## Yersinia pestis Single-stranded DNA-binding protein (ssb)

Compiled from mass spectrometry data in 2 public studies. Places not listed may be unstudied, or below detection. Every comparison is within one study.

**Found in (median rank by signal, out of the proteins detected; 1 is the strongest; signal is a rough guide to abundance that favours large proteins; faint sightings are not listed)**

- cultured cells: rank 160 of 1600 (1 study)
- flea proventriculus (Yersinia pestis with Xenopsylla cheopis): rank 390 of 1300 (1 study)

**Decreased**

- Yersinia pestis KIM10+ grown in LB broth at 37 °C to mid-exponential phase; hdfR deletion vs wild type, grown at 37 °C: 1.6-fold (n=5)